# TSTA3, GDP-4-keto-6-deoxy-D-mannose-3,5-epimerase-4-reductase in Gallus gallus

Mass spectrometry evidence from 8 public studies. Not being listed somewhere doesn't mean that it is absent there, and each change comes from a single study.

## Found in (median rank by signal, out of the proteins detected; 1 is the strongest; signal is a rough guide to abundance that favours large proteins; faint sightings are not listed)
- liver	#1600 of 5300 (1 study)
- bursa of Fabricius (Gallus gallus with Reticuloendotheliosis virus)	#2000 of 5600 (1 study)
- DT40 cells	#2200 of 5100 (2 studies, 1400 to 3100)
- chondrogenic micromass culture	#2400 of 5900 (1 study)
- brain	#3300 of 6300 (1 study)
- midbrain	#4000 of 5800 (1 study)

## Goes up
- day 15 vs day 1 of chondrogenic culture, in chondrogenic micromass cultures from chicken embryonic limb bud chondroprogenitor cells: 2.1x (n=3)
- day 6 vs day 1 of chondrogenic culture, in chondrogenic micromass cultures from chicken embryonic limb bud chondroprogenitor cells: 2.1x (n=3)

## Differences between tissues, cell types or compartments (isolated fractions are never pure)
- migrasomes (collagen) vs cell body, in Gallus gallus embryo cells: 1.6x lower (n=3)
- migrasomes (trypsin) vs cell body, in Gallus gallus embryo cells: 1.9x lower (n=2)